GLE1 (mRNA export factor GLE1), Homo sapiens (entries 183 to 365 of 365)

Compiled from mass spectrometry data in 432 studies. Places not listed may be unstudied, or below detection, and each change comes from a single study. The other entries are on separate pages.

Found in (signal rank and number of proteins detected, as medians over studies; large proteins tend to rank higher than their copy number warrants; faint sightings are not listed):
• NCI-H1975 cells | rank 4200 of 7900 (1 study)
• A375 cells | rank 3800 of 6500 (8 studies, middle half 3500 to 3900)
• KG-1 cells | rank 3700 of 6000 (1 study)
• VCaP cells | rank 4000 of 7100 (1 study)
• A673 cells | rank 3800 of 6300 (1 study)
• iPSC-derived neurons | rank 4300 of 8200 (2 studies, 2900 to 5700)
• Merkel cell carcinoma xenograft tumor (Homo sapiens with Mus musculus) | rank 4900 of 11000 (1 study)
• colorectal cancer organoids | rank 3800 of 6300 (2 studies, 3300 to 4300)
• A431 cells | rank 4300 of 8000 (2 studies, 4200 to 4300)
• lentoid bodies | rank 4500 of 8700 (1 study)
• Caco-2 cells (Homo sapiens with Severe acute respiratory syndrome coronavirus 2) | rank 4100 of 7400 (1 study)
• kidney tubular epithelial cells | rank 4600 of 9200 (1 study)
• Jurkat cells | rank 4100 of 7500 (7 studies, 1700 to 4300)
• EA.hy926 cells | rank 4300 of 7900 (2 studies, 4200 to 4400)
• QBI-293 cells | rank 4000 of 7000 (1 study)
• MV4-11 cells | rank 4000 of 6700 (5 studies, 2600 to 4100)
• CD8+ CAR-T cells | rank 3900 of 6400 (1 study)
• HUVEC-CS cells | rank 3700 of 5900 (1 study)
• OVCAR-3 cells | rank 4500 of 8700 (2 studies, 4400 to 4600)
• LS1034 cells | rank 4300 of 7900 (1 study)
• MEG-01 cells | rank 4200 of 7300 (2 studies, 4000 to 4300)
• THP-1 cells (Homo sapiens with Semliki Forest virus) | rank 3400 of 4900 (1 study)
• cholangiocytes | rank 4200 of 7500 (1 study)
• SW620 cells | rank 4100 of 6800 (3 studies, 3300 to 4100)
• organotypic epidermis | rank 4000 of 6700 (1 study)
• RCC4 cells | rank 3900 of 6300 (1 study)
• retinal pigment epithelium | rank 4200 of 7100 (1 study)
• SK-N-BE(2) cells | rank 3700 of 5600 (1 study)
• Panc 10.05 cells | rank 3700 of 5500 (1 study)
• Calu-3 cells | rank 4300 of 7400 (2 studies, 3700 to 4800)
• iPSC-derived microglia | rank 4100 of 6700 (2 studies, 3700 to 4500)
• MDA-MB-468 cells | rank 4100 of 6700 (3 studies, 1800 to 4700)
• soleus muscle | rank 3800 of 5800 (1 study)
• SW1463 cells | rank 4600 of 8600 (1 study)
• dermal microvascular endothelial cells | rank 4100 of 6700 (2 studies)
• PLB-985 cells | rank 3900 of 5900 (1 study)
• Ewing sarcoma xenograft tumors (Homo sapiens with Mus musculus) | rank 3800 of 5600 (1 study)
• induced hepatocytes | rank 3900 of 5900 (1 study)
• DKFZ-BT66 cells | rank 3800 of 5700 (1 study)
• U2OS cells | rank 4400 of 7500 (6 studies, 3300 to 4700)
• embryoid bodies | rank 4300 of 7200 (1 study)
• BLM cells | rank 4500 of 7700 (1 study)
• induced neurons | rank 4400 of 7600 (3 studies, 3400 to 6400)
• kidney | rank 4100 of 6400 (1 study)
• iPSC-derived astrocytes (Homo sapiens with JC polyomavirus) | rank 4400 of 7600 (1 study)
• skin | rank 3700 of 5400 (1 study)
• neurons | rank 3900 of 5800 (1 study)
• Hs 578T cells | rank 3900 of 5800 (1 study)
• 1BR3-hTERT cells | rank 4400 of 7400 (1 study)
• DU145 cells | rank 4000 of 6200 (2 studies, 3800 to 4300)
• GAMG cells | rank 4300 of 7000 (2 studies, 4100 to 4500)
• HCCLM3 cells | rank 3900 of 5800 (1 study)
• BJ-5ta cells | rank 4200 of 6400 (1 study)
• cultured cancer cells | rank 4700 of 8300 (1 study)
• bone marrow plasma cells | rank 4000 of 5900 (1 study)
• mobilized peripheral blood CD34+ cells | rank 4700 of 8300 (1 study)
• KM12C cells | rank 4300 of 6800 (1 study)
• colorectal tumor | rank 4700 of 8000 (2 studies, 3100 to 6200)
• liver | rank 4500 of 7500 (2 studies, 4100 to 5000)
• PANC-1 cells | rank 4600 of 7800 (3 studies, 3500 to 5300)
• LNCaP cells | rank 4200 of 6600 (3 studies, 2800 to 4300)
• MCF10A cells | rank 4400 of 7200 (5 studies, 1800 to 4700)
• RS4;11 cells | rank 4000 of 5800 (1 study)
• DKFZ-BT40 cells | rank 4000 of 5600 (1 study)
• EGI-1 cells | rank 4000 of 5800 (1 study)
• BT-474 cells | rank 4100 of 6100 (3 studies, 1900 to 4300)
• MOLM-13 cells | rank 4000 of 5800 (3 studies, 2100 to 4100)
• Caco-2 cells | rank 4500 of 7100 (2 studies, 4200 to 4800)
• skin organoid epidermis | rank 4500 of 7100 (1 study)
• double-positive cells | rank 4000 of 5800 (1 study)
• articular chondrocytes | rank 4500 of 7200 (1 study)
• CD34+ hematopoietic stem/progenitor cells | rank 4400 of 7000 (1 study)
• valve interstitial cells | rank 4600 of 7600 (1 study)
• leukemic stem/progenitor cells | rank 4800 of 7800 (1 study)
• placenta barrier model | rank 4500 of 7000 (1 study)
• VL-17A cells | rank 4200 of 6100 (1 study)
• HFFF2 cells (Homo sapiens with Human betaherpesvirus 5) | rank 4500 of 6800 (1 study)
• OECM-1 cells | rank 4400 of 6700 (1 study)
• TT cells | rank 4900 of 8100 (1 study)
• NB4 cells | rank 4200 of 6000 (1 study)
• SK-MEL-147 cells | rank 4900 of 8000 (1 study)
• giant cell tumor of bone cells | rank 4600 of 7000 (1 study)
• foreskin fibroblasts | rank 4600 of 7200 (1 study)
• COR-L24 cells | rank 5100 of 8500 (1 study)
• A549-hACE2 cells (Homo sapiens with Severe acute respiratory syndrome coronavirus 2) | rank 4500 of 6700 (1 study)
• patient-derived tumoroids | rank 4500 of 6600 (1 study)
• LPS141 cells | rank 5000 of 8200 (1 study)
• AsPC-1 cells | rank 4500 of 6700 (1 study)
• lymphoma cell lines | rank 5300 of 9100 (1 study)
• A549-hACE2 cells | rank 4600 of 6700 (1 study)
• SW1990 cells | rank 4700 of 7000 (1 study)
• adrenal gland | rank 4700 of 6900 (2 studies, 4200 to 5200)
• skin fibroblasts | rank 4900 of 7300 (2 studies, 3800 to 5900)
• osteosarcoma cells | rank 4800 of 7100 (1 study)
• ovarian tumor | rank 5400 of 8900 (1 study)
• GSC456 glioblastoma stem cells | rank 4800 of 7000 (1 study)
• bone marrow mesenchymal stem cells | rank 4900 of 7100 (1 study)
• glioblastoma cells | rank 5400 of 8700 (2 studies, 4700 to 6200)
• colon organoids | rank 5100 of 7500 (1 study)
• iPSC-derived retinal pigment epithelium | rank 5100 of 7600 (1 study)
• EBC-1 cells | rank 4900 of 7100 (1 study)
• head and neck squamous cell carcinoma tumor | rank 5800 of 9200 (1 study)
• aortic endothelial cells | rank 6000 of 8600 (1 study)

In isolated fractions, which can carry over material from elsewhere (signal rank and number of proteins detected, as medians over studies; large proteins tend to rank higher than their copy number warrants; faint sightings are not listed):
• RPE1 cells, chromatin | rank 510 of 4600 (1 study)
• HEK293T cells, SEC61b-positive ER membrane vesicles | rank 440 of 1700 (1 study)
• HEK293 cells, chromatin | rank 810 of 4500 (1 study)
• HEK293 cells, polysome fractions 9-10 | rank 690 of 2900 (1 study)
• HEK293T cells, REEP5-positive ER membrane vesicles | rank 830 of 3700 (1 study)
• fibroblasts, nucleus | rank 1200 of 6600 (1 study)
• Huh7 cells, nucleus | rank 950 of 4200 (1 study)
• fibroblasts, nucleus (Homo sapiens with Murine respirovirus) | rank 1200 of 6600 (1 study)
• HCT116 cells, nucleus | rank 1000 of 4700 (1 study)
• HEK293T cells, microsomes | rank 1400 of 6400 (1 study)
• HEK293F cells, nucleus | rank 1500 of 5100 (1 study)

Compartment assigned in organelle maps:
• nucleus | Flp-In 293 cells, SGBS adipocytes
• nucleus, including nucleolus | NCI-H322 cells, U251 cells

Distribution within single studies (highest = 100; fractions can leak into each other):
• KYSE-270 cells 100, SU.86.86 cells 75, COR-L24 cells 48, TT cells 45
• HLF cells 100, PH5CH hepatocytes 85, SNU-387 cells 77, HuH-6 cells 76, down to Huh7 cells 38
• HLF cells 100, PH5CH cells 85, SNU-387 cells 78, Huh-6 cells 77, down to Huh7 cells 38
• fractions of neural stem cells: nucleus 100, whole 37, cytosol 13
• fractions of HEK293T cells: REEP5-positive ER membrane vesicles 100, microsomes 72, whole 20

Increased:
• Httex1 72Q-GFP vs GFP alone [urea-soluble insoluble fraction of human HEK293 cells transfected with huntingtin exon 1 constructs]: 4.9-fold (n=3)
• MLN4924 vs DMSO in complete medium [human HEK293T cells]: 1.6-fold (n=4)
• narciclasine (24 h) vs DMSO [human HMC3 microglial cells]: 1.6-fold (n=3)
• iPSC 201B7 vs parental dermal fibroblasts [human induced pluripotent stem cells 201B7 vs human dermal fibroblasts HDF1388 in culture]: 3.6-fold (n=3)
• 500 nM brequinar (7 days) vs DMSO [human PaTu-8902 pancreatic cancer cells]: 1.4-fold (n=3)
• 5 uM brequinar (7 days) vs DMSO [human PaTu-8902 pancreatic cancer cells]: 1.4-fold (n=3)

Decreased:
• osteogenic induction for 14 days vs growth medium (day 0), mock control cells [human ASC/TERT1 adipose-derived mesenchymal stem cells carrying an empty vector]: 1.6-fold (n=3)
• day 43 vs day 0 of differentiation [human cerebral organoids derived from stem cells]: 1.3-fold (n=4)
• day 120 vs day 0 of differentiation [human cerebral organoids derived from stem cells]: 1.8-fold (n=4)
• cortical organoids (IDMA medium) vs undifferentiated iPSCs [10-week cortical organoids differentiated from human induced pluripotent stem cells vs human induced pluripotent stem cells (UCLiOO017-A-1 line)]: 7.1-fold (n=3)
• 5 µM FRB44 vs untreated [patient-derived GNS166 glioma stem cells cultured as adherent neural stem cell cultures]: 2-fold (n=4)
• 5 µM FRB56 vs untreated [patient-derived GNS166 glioma stem cells cultured as adherent neural stem cell cultures]: 1.6-fold (n=4)
• gefitinib-resistant HCC827/GR vs parental HCC827 [human HCC827 lung adenocarcinoma cells]: 14-fold (n=3)
• doxycycline induction of GFP-TDP-43 wild type vs uninduced [human HEK-293 cells with a doxycycline-inducible GFP-TDP-43 wild type transgene]: 1.6-fold (n=4)
• MVA infection (8 h) vs mock-infected [human HFFF-TERT telomerase-immortalised foreskin fibroblasts]: 1.5-fold (n=2)
• MVA infection (12 h) vs mock-infected [human HFFF-TERT telomerase-immortalised foreskin fibroblasts]: 1.9-fold (n=2)
• MVA infection (18 h) vs mock-infected [human HFFF-TERT telomerase-immortalised foreskin fibroblasts]: 2-fold (n=2)
• day 2 vs day 0 of neuronal differentiation [H9 human embryonic stem cells differentiating into induced neurons by NGN2 induction]: 1.6-fold (n=2)
• day 4 vs day 0 of neuronal differentiation [H9 human embryonic stem cells differentiating into induced neurons by NGN2 induction]: 2-fold (n=2)
• day 6 vs day 0 of neuronal differentiation [H9 human embryonic stem cells differentiating into induced neurons by NGN2 induction]: 1.9-fold (n=2)
• day 8 vs day 0 of neuronal differentiation [H9 human embryonic stem cells differentiating into induced neurons by NGN2 induction]: 2.7-fold (n=2); this study has 2 more such comparisons
• lesional psoriasis skin vs healthy control skin [laser-microdissected inner epidermis (excluding stratum corneum) of human skin biopsies]: 1.7-fold (n=8)
• iPSC-derived endothelial cells (day 21) vs undifferentiated iPSCs [human iPSC-derived endothelial cells vs human induced pluripotent stem cells]: 2.1-fold (n=3)
• day 14 of neuronal differentiation vs undifferentiated iPSCs [human KOLF2.1J iPSCs differentiated into neurons in culture]: 1.8-fold (n=5)
• day 21 of neuronal differentiation vs undifferentiated iPSCs [human KOLF2.1J iPSCs differentiated into neurons in culture]: 1.9-fold (n=5)
• day 28 of neuronal differentiation vs undifferentiated iPSCs [human KOLF2.1J iPSCs differentiated into neurons in culture]: 2.8-fold (n=5)
• day 21 of differentiation vs day 0 iPSCs [human Ff-I01 iPSCs differentiated into hepatocyte-like cells in 2D culture]: 1.7-fold (n=3)
• ATP6V1E1 knockdown vs non-targeting control [lysosomes isolated by Lyso-IP from human K562 CRISPRi cells (total lysosomal extract)]: 1.5-fold (n=3)
• palbociclib (7 days) vs DMSO, in serum-containing medium [human MDA-MB-231 breast cancer cells]: 1.5-fold (n=2)
• palbociclib (7 days) vs DMSO, serum-free medium for the last 24 h [human MDA-MB-231 breast cancer cells]: 1.4-fold (n=3)
• wheldone (1 µM, 24 h) vs DMSO [human OV231 ovarian cancer cells]: 1.8-fold (n=3)
• PRLX-93936 (500 nM, 6 h) vs DMSO [human PANC-1 pancreatic cancer cells]: 5.7-fold (n=2)
• PRLX-93936 (500 nM, 10 h) vs DMSO [human PANC-1 pancreatic cancer cells]: 4.3-fold (n=3)
• day 8 vs day 0 of neuronal induction, 2D culture [human ReNcell neural stem cells differentiated into neurons]: 1.4-fold (n=2)
• day 18 vs day 0 of neuronal induction, 2D culture [human ReNcell neural stem cells differentiated into neurons]: 1.5-fold (n=2)

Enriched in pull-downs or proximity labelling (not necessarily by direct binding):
• RAF1 catalytic domain-TurboID vs GFP-TurboID, both amino acid starved for 30 min [streptavidin pull-downs of biotinylated proteins from human cells with doxycycline-inducible TurboID fusions]: 2.5-fold (n=3)
• IQGAP3 promoter region 1 DNA pull-down vs control pull-down [biotinylated DNA pull-downs from nuclear extracts of human glioblastoma stem cells]: 7-fold (n=2)
• IQGAP3 promoter region 2 DNA pull-down vs control pull-down [biotinylated DNA pull-downs from nuclear extracts of human glioblastoma stem cells]: 7-fold (n=2)
• anti-CCT3 IP vs mock IgG IP, nuclear fraction [pull-downs from the nuclear fraction of DSP-crosslinked human HEK293-F cells]: quantified only in nucleus CCT3 (n=4)
• TurboID-RNF10 (24 h) pull-down vs TurboID-eGFP (6 h induction) pull-down [streptavidin pull-downs of biotinylated proteins from human HEK293 Flp-In cells expressing TurboID-RNF10 vs streptavidin pull-downs of biotinylated proteins from human HEK293 Flp-In cells expressing TurboID-eGFP]: 2.4-fold (n=3)
• mature ISG15 bait vs eDHFR bait, both with interferon-α for 24 h [anti-FLAG Virotrap particle pull-downs from human HEK293T cells]: quantified only in ISG15 + IFN (n=4)
• FLAG-Nup50 (aa 1-120) pull-down vs empty vector [anti-FLAG pull-downs from human HEK293T cells]: quantified only in FLAG-Nup50 1-120 (n=3)
• CXXC1 pull-down vs IgG control [anti-IgG, anti-CXXC1 and anti-SETD1 immunoprecipitations from human multiple myeloma cells]: quantified only in CXXC1 IP (n=4)
• MX2-TurboID fusion vs TurboID released from MX2 (T2A control), no interferon [streptavidin pull-downs of biotinylated proteins from human U87-MG cells expressing doxycycline-induced MX2 constructs with TurboID]: 3.9-fold (n=4)
• MX2-TurboID fusion vs TurboID released from MX2 (T2A control), both infected with HSV-1 [streptavidin pull-downs of biotinylated proteins from human U87-MG cells expressing doxycycline-induced MX2 constructs with TurboID]: 2.5-fold (n=4)

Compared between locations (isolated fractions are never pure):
• nucleus vs cytosol, resting cells [Homo sapiens CD4+ T cells]: 6.8-fold higher (n=3)
• isolated cerebral vessels vs bulk cortical tissue [cortical brain tissue of healthy adult humans]: 5.2-fold higher (n=4)
• nuclear vs cytoplasmic fraction, mock-infected [Homo sapiens foreskin fibroblasts]: quantified only in Nucleus mock (n=3)
• nuclear fraction vs cytoplasmic fraction [Homo sapiens HEK293F cells]: 7.5-fold higher (n=4)
• microsomes vs cell lysate [human HEK293T cells expressing cleavable epitope-tagged REEP5]: 3.1-fold higher (n=3)
• microsomes vs cell lysate [human HEK293T cells expressing cleavable epitope-tagged SEC61b]: 1.8-fold higher (n=3)
• HepG2 cells vs PH5CH hepatocytes [Homo sapiens]: 1.6-fold lower (n=3)
• HUVECs vs iPSCs [Homo sapiens]: 3.8-fold lower (n=3)
• neurites vs somata, wild-type ZNF804A [Homo sapiens iPSC-derived cortical neurons]: 4.9-fold lower (n=5)
• nucleus vs whole cell input [human neural stem cells]: 2.6-fold higher (n=4)
• nucleus vs cytosol [human neural stem cells]: 7.6-fold higher (n=4)
• skull vs vertebra [Homo sapiens]: 1.7-fold lower (n=15)

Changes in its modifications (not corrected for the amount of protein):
• S88 phosphorylation (Q53GS7): 30 min anti-IgM stimulation vs unstimulated, both with DMSO solvent [human BL-2 Burkitt lymphoma cells]: 1.8-fold higher (n=2)
• S88 phosphorylation (Q53GS7): 10% serum (10 min) vs untreated [human cardiac myocytes (HCM) in culture]: 2.3-fold higher (n=4)
• S88 phosphorylation (Q53GS7): cisplatin for 24 h vs untreated, V5-CT45 cells [human OVCAR5 ovarian cancer cells]: 1.8-fold higher (n=4)
• S96 phosphorylation (Q53GS7): copanlisib (24 h) vs vehicle control (24 h) [human pancreatic ductal adenocarcinoma cells]: 1.6-fold higher (n=3)
• S96 phosphorylation (Q53GS7): copanlisib plus subasumstat (24 h) vs vehicle control (24 h) [human pancreatic ductal adenocarcinoma cells]: 1.5-fold higher (n=3)